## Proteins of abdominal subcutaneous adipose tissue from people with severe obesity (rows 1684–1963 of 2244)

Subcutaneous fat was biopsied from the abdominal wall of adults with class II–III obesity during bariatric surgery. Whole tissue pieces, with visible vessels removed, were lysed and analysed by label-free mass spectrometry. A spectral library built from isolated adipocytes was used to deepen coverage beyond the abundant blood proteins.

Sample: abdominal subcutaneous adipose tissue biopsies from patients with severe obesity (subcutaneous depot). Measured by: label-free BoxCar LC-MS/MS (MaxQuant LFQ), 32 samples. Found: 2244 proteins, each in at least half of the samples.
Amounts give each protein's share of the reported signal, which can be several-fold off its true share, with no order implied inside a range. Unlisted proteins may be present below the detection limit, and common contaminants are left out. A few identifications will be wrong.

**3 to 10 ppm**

| Gene | Name |
| --- | --- |
| AASS | Alpha-aminoadipic semialdehyde synthase, mitochondrial |
| ABCA8 | ABC-type organic anion transporter ABCA8 |
| ABCD1 | ATP-binding cassette sub-family D member 1 |
| ABCE1 | ATP-binding cassette sub-family E member 1 |
| ABCF1 | ATP-binding cassette sub-family F member 1 |
| ACADL | Long-chain specific acyl-CoA dehydrogenase, mitochondrial |
| ACIN1 | Apoptotic chromatin condensation inducer in the nucleus |
| ACOX3 | Peroxisomal acyl-coenzyme A oxidase 3 |
| ACP1 | Low molecular weight phosphotyrosine protein phosphatase |
| ACSF2 | Medium-chain acyl-CoA ligase ACSF2, mitochondrial |
| ACSL4 | Long-chain-fatty-acid--CoA ligase 4 |
| AIDA | Axin interactor, dorsalization-associated protein |
| AIMP2 | Aminoacyl tRNA synthase complex-interacting multifunctional protein 2 |
| AKT2 | RAC-beta serine/threonine-protein kinase |
| AP1G1 | AP-1 complex subunit gamma-1 |
| AP3D1 | AP-3 complex subunit delta-1 |
| APPL1 | DCC-interacting protein 13-alpha |
| AQP1 | Aquaporin-1 |
| AQR | RNA helicase aquarius |
| ARF6 | ADP-ribosylation factor 6 |
| ARFGEF2 | Brefeldin A-inhibited guanine nucleotide-exchange protein 2 |
| ARHGEF2 | Rho guanine nucleotide exchange factor 2 |
| ARL1 | ADP-ribosylation factor-like protein 1 |
| ARL8B | ADP-ribosylation factor-like protein 8B |
| ATL2 | Atlastin-2 |
| ATP6V1E1 | V-type proton ATPase subunit E 1 |
| ATP6V1G1 | V-type proton ATPase subunit G 1 |
| ATPAF1 | ATP synthase mitochondrial F1 complex assembly factor 1 |
| BCL2 | Apoptosis regulator Bcl-2 |
| BOLA2 | BolA-like protein 2 |
| BPNT1 | 3'(2'),5'-bisphosphate nucleotidase 1 |
| BTD | Biotinidase |
| BZW1 | eIF5-mimic protein 2 |
| CCDC22 | Coiled-coil domain-containing protein 22 |
| CD276 | CD276 antigen |
| CD2AP | CD2-associated protein |
| CDKN2C | Cyclin-dependent kinase 4 inhibitor C |
| CDS2 | Phosphatidate cytidylyltransferase 2 |
| CEMIP2 | Cell surface hyaluronidase CEMIP2 |
| CES2 | Cocaine esterase |
| CHCHD6 | MICOS complex subunit MIC25 |
| CHP1 | Calcineurin B homologous protein 1 |
| CIRBP | Cold-inducible RNA-binding protein |
| CLIC6 | Chloride intracellular channel protein 6 |
| CLPTM1L | Lipid scramblase CLPTM1L |
| CNPY2 | Protein canopy homolog 2 |
| CNRIP1 | CB1 cannabinoid receptor-interacting protein 1 |
| COMMD9 | COMM domain-containing protein 9 |
| COQ8A | Atypical kinase COQ8A, mitochondrial |
| CPT2 | Carnitine O-palmitoyltransferase 2, mitochondrial |
| CRELD1 | Protein disulfide isomerase CRELD1 |
| CRK | Adapter molecule crk |
| CRYL1 | Lambda-crystallin homolog |
| CSNK2B | Casein kinase II subunit beta |
| CTSZ | Cathepsin Z |
| CTTN | Src substrate cortactin |
| CYP20A1 | Cytochrome P450 20A1 |
| DAB2 | Disabled homolog 2 |
| DDHD2 | Triacylglycerol hydrolase DDHD2 |
| DDX19A | ATP-dependent RNA helicase DDX19A |
| DGLUCY | D-glutamate cyclase, mitochondrial |
| DHRS11 | Dehydrogenase/reductase SDR family member 11 |
| DHRS7B | Dehydrogenase/reductase SDR family member 7B |
| DNAJB1 | DnaJ homolog subfamily B member 1 |
| DPP4 | Dipeptidyl peptidase 4 |
| DTNA | Dystrobrevin alpha |
| DYNLL1 | Dynein light chain 1, cytoplasmic |
| DYNLRB1 | Dynein light chain roadblock-type 1 |
| ECM1 | Extracellular matrix protein 1 |
| EFR3A | Protein EFR3 homolog A |
| EFTUD2 | 116 kDa U5 small nuclear ribonucleoprotein component |
| EGFR | Epidermal growth factor receptor |
| EHBP1 | EH domain-binding protein 1 |
| EIF2A | Eukaryotic translation initiation factor 2A |
| EIF4B | Eukaryotic translation initiation factor 4B |
| EIF6 | Eukaryotic translation initiation factor 6 |
| ELAVL1 | ELAV-like protein 1 |
| EML4 | Echinoderm microtubule-associated protein-like 4 |
| ENAH | Protein enabled homolog |
| ENPP1 | Ectonucleotide pyrophosphatase/phosphodiesterase family member 1 |
| ERH | Enhancer of rudimentary homolog |
| ERO1A | ERO1-like protein alpha |
| EXOC1 | Exocyst complex component 1 |
| EXOC4 | Exocyst complex component 4 |
| EXOC6B | Exocyst complex component 6B |
| EXOC8 | Exocyst complex component 8 |
| FAHD1 | Oxaloacetate tautomerase FAHD1, mitochondrial |
| FAT1 | Protocadherin Fat 1 |
| FBP1 | Fructose-1,6-bisphosphatase 1 |
| FKBP15 | FK506-binding protein 15 |
| FUBP1 | Far upstream element-binding protein 1 |
| GAPVD1 | GTPase-activating protein and VPS9 domain-containing protein 1 |
| GBP1 | Guanylate-binding protein 1 |
| GCDH | Glutaryl-CoA dehydrogenase, mitochondrial |
| GCLM | Glutamate--cysteine ligase regulatory subunit |
| GHDC | GH3 domain-containing protein |
| GIMAP4 | GTPase IMAP family member 4 |
| GLB1 | Beta-galactosidase |
| GNL1 | Guanine nucleotide-binding protein-like 1 |
| GNS | N-acetylglucosamine-6-sulfatase |
| GOLGA3 | Golgin subfamily A member 3 |
| GOLGA4 | Golgin subfamily A member 4 |
| GOLT1B | Vesicle transport protein GOT1B |
| HARS1 | Histidine--tRNA ligase, cytoplasmic |
| HCFC1 | Host cell factor 1 |
| HCLS1 | Hematopoietic lineage cell-specific protein |
| HMOX2 | Heme oxygenase 2 |
| HNRNPAB | Heterogeneous nuclear ribonucleoprotein A/B |
| HNRNPDL | Heterogeneous nuclear ribonucleoprotein D-like |
| HNRNPH2 | Heterogeneous nuclear ribonucleoprotein H2 |
| HSPA2 | Heat shock-related 70 kDa protein 2 |
| HSPH1 | Heat shock protein 105 kDa |
| HTT | Huntingtin |
| IAH1 | Isoamyl acetate-hydrolyzing esterase 1 homolog |
| IGSF8 | Immunoglobulin superfamily member 8 |
| ITGB2 | Integrin beta-2 |
| KANK3 | KN motif and ankyrin repeat domain-containing protein 3 |
| KDSR | 3-ketodihydrosphingosine reductase |
| KIF13B | Kinesin-like protein KIF13B |
| KLC4 | Kinesin light chain 4 |
| KPNA6 | Importin subunit alpha-7 |
| KRT19 | Keratin, type I cytoskeletal 19 |
| LACTB | Serine beta-lactamase-like protein LACTB, mitochondrial |
| LAMA3 | Laminin subunit alpha-3 |
| LARS1 | Leucine--tRNA ligase, cytoplasmic |
| LDAH | Lipid droplet-associated hydrolase |
| LEMD2 | LEM domain-containing protein 2 |
| LGMN | Legumain |
| LMOD1 | Leiomodin-1 |
| LOXL2 | Lysyl oxidase homolog 2 |
| LTF | Lactotransferrin |
| LYPLA1 | Acyl-protein thioesterase 1 |
| LYPLA2 | Acyl-protein thioesterase 2 |
| LZIC | Protein LZIC |
| MAP1S | Microtubule-associated protein 1S |
| MARS1 | Methionine--tRNA ligase, cytoplasmic |
| MCU | Calcium uniporter protein, mitochondrial |
| ME3 | NADP-dependent malic enzyme, mitochondrial |
| MECR | Enoyl-[acyl-carrier-protein] reductase, mitochondrial |
| MIOS | GATOR2 complex protein MIOS |
| MMS19 | MMS19 nucleotide excision repair protein homolog |
| MOSPD2 | Motile sperm domain-containing protein 2 |
| MPO | Myeloperoxidase |
| MTCH1 | Mitochondrial carrier homolog 1 |
| MTOR | Serine/threonine-protein kinase mTOR |
| MTPN | Myotrophin |
| MXRA7 | Matrix-remodeling-associated protein 7 |
| MYCBP2 | E3 ubiquitin-protein ligase MYCBP2 |
| MYL3 | Myosin light chain 3 |
| NACA | Nascent polypeptide-associated complex subunit alpha, muscle-specific form |
| NAPG | Gamma-soluble NSF attachment protein |
| NAV1 | Neuron navigator 1 |
| NAXD | ATP-dependent (S)-NAD(P)H-hydrate dehydratase |
| NDUFA6 | NADH dehydrogenase [ubiquinone] 1 alpha subcomplex subunit 6 |
| NDUFB11 | NADH dehydrogenase [ubiquinone] 1 beta subcomplex subunit 11, mitochondrial |
| NDUFB6 | NADH dehydrogenase [ubiquinone] 1 beta subcomplex subunit 6 |
| NDUFB9 | NADH dehydrogenase [ubiquinone] 1 beta subcomplex subunit 9 |
| NDUFS5 | NADH dehydrogenase [ubiquinone] iron-sulfur protein 5 |
| NHLRC2 | NHL repeat-containing protein 2 |
| NIBAN1 | Protein Niban 1 |
| NMT1 | Glycylpeptide N-tetradecanoyltransferase 1 |
| NNMT | Nicotinamide N-methyltransferase |
| NOP58 | Nucleolar protein 58 |
| NPR1 | Atrial natriuretic peptide receptor 1 |
| NT5E | 5'-nucleotidase |
| NUP205 | Nuclear pore complex protein Nup205 |
| OAT | Ornithine aminotransferase, mitochondrial |
| OPTN | Optineurin |
| OSBP | Oxysterol-binding protein 1 |
| P3H1 | Prolyl 3-hydroxylase 1 |
| PDE3B | cGMP-inhibited 3',5'-cyclic phosphodiesterase 3B |
| PFDN2 | Prefoldin subunit 2 |
| PFKP | ATP-dependent 6-phosphofructokinase, platelet type |
| PHKB | Phosphorylase b kinase regulatory subunit beta |
| PIN1 | Peptidyl-prolyl cis-trans isomerase NIMA-interacting 1 |
| PITRM1 | Presequence protease, mitochondrial |
| PLEKHO2 | Pleckstrin homology domain-containing family O member 2 |
| PLPBP | Pyridoxal phosphate homeostasis protein |
| PLXNB1 | Plexin-B1 |
| PLXNB2 | Plexin-B2 |
| PMM2 | Phosphomannomutase 2 |
| PMPCA | Mitochondrial-processing peptidase subunit alpha |
| PNPLA6 | Patatin-like phospholipase domain-containing protein 6 |
| PNPO | Pyridoxine-5'-phosphate oxidase |
| PODXL | Podocalyxin |
| PPIF | Peptidyl-prolyl cis-trans isomerase F, mitochondrial |
| PPIH | Peptidyl-prolyl cis-trans isomerase H |
| PPM1A | Protein phosphatase 1A |
| PPM1F | Protein phosphatase 1F |
| PPP1R12A | Protein phosphatase 1 regulatory subunit 12A |
| PPT1 | Palmitoyl-protein thioesterase 1 |
| PRKAA1 | 5'-AMP-activated protein kinase catalytic subunit alpha-1 |
| PRKACB | cAMP-dependent protein kinase catalytic subunit beta |
| PSAT1 | Phosphoserine aminotransferase |
| PSMF1 | Proteasome inhibitor PI31 subunit |
| PTER | N-acetyltaurine hydrolase |
| PTP4A2 | Protein tyrosine phosphatase type IVA 2 |
| PTPN1 | Tyrosine-protein phosphatase non-receptor type 1 |
| PTPRS | Receptor-type tyrosine-protein phosphatase S |
| PTRH2 | Peptidyl-tRNA hydrolase 2, mitochondrial |
| RAB2B | Ras-related protein Rab-2B |
| RAE1 | mRNA export factor RAE1 |
| RANBP2 | E3 SUMO-protein ligase RanBP2 |
| RASA1 | Ras GTPase-activating protein 1 |
| RBM3 | RNA-binding protein 3 |
| RCN3 | Reticulocalbin-3 |
| RDH11 | Retinol dehydrogenase 11 |
| RELCH | RAB11-binding protein RELCH |
| ROCK1 | Rho-associated protein kinase 1 |
| SBF1 | Myotubularin-related protein 5 |
| SCAMP3 | Secretory carrier-associated membrane protein 3 |
| SCRN1 | Secernin-1 |
| SDCBP | Syntenin-1 |
| SEC24C | Protein transport protein Sec24C |
| SEPTIN10 | Septin-10 |
| SEPTIN8 | Septin-8 |
| SERPINA4 | Kallistatin |
| SERPINB9 | Serpin B9 |
| SIRPA | Tyrosine-protein phosphatase non-receptor type substrate 1 |
| SLC19A3 | Thiamine transporter 2 |
| SLC1A5 | Neutral amino acid transporter B(0) |
| SLC38A10 | Solute carrier family 38 member 10 |
| SLIRP | SRA stem-loop-interacting RNA-binding protein, mitochondrial |
| SNTB1 | Beta-1-syntrophin |
| SORBS2 | Sorbin and SH3 domain-containing protein 2 |
| SORD | Sorbitol dehydrogenase |
| SPCS2 | Signal peptidase complex subunit 2 |
| SRM | Spermidine synthase |
| SRP14 | Signal recognition particle 14 kDa protein |
| SRP72 | Signal recognition particle subunit SRP72 |
| SSR4 | Translocon-associated protein subunit delta |
| STAT5B | Signal transducer and activator of transcription 5B |
| STAT6 | Signal transducer and activator of transcription 6 |
| STK24 | Serine/threonine-protein kinase 24 |
| STX11 | Syntaxin-11 |
| STX2 | Syntaxin-2 |
| STX4 | Syntaxin-4 |
| SUMF2 | Inactive C-alpha-formylglycine-generating enzyme 2 |
| SUPT5H | Transcription elongation factor SPT5 |
| SUSD2 | Sushi domain-containing protein 2 |
| SYMPK | Symplekin |
| SYNPO2 | Synaptopodin-2 |
| TAF15 | TATA-binding protein-associated factor 2N |
| TANGO2 | Transport and Golgi organization protein 2 homolog |
| TFRC | Transferrin receptor protein 1 |
| THRAP3 | Thyroid hormone receptor-associated protein 3 |
| TJP2 | Tight junction protein 2 |
| TMEM11 | Transmembrane protein 11, mitochondrial |
| TMOD1 | Tropomodulin-1 |
| TMOD3 | Tropomodulin-3 |
| TMX1 | Thioredoxin-related transmembrane protein 1 |
| TNC | Tenascin |
| TNPO3 | Transportin-3 |
| TOMM22 | Mitochondrial import receptor subunit TOM22 homolog |
| TOR1AIP2 | Torsin-1A-interacting protein 2 |
| TPP2 | Tripeptidyl-peptidase 2 |
| TPR | Nucleoprotein TPR |
| TRIP6 | Thyroid receptor-interacting protein 6 |
| TSNAX | Translin-associated protein X |
| TTC38 | Tetratricopeptide repeat protein 38 |
| TUBA1C | Tubulin alpha-1C chain |
| U2AF2 | Splicing factor U2AF 65 kDa subunit |
| UBA2 | SUMO-activating enzyme subunit 2 |
| UBA3 | NEDD8-activating enzyme E1 catalytic subunit |
| UBE2I | SUMO-conjugating enzyme UBC9 |
| UBE2M | NEDD8-conjugating enzyme Ubc12 |
| UBE3A | Ubiquitin-protein ligase E3A |
| UBE4A | Ubiquitin conjugation factor E4 A |
| UBXN6 | UBX domain-containing protein 6 |
| UFM1 | Ubiquitin-fold modifier 1 |
| UROD | Uroporphyrinogen decarboxylase |
| USP7 | Ubiquitin carboxyl-terminal hydrolase 7 |
| VCPIP1 | Deubiquitinating protein VCPIP1 |
| VPS4A | Vacuolar protein sorting-associated protein 4A |
| VWA8 | von Willebrand factor A domain-containing protein 8 |
| WASHC5 | WASH complex subunit 5 |
| WDFY1 | WD repeat and FYVE domain-containing protein 1 |
| XPO7 | Exportin-7 |
| ZFYVE26 | Zinc finger FYVE domain-containing protein 26 |
| ZMPSTE24 | CAAX prenyl protease 1 homolog |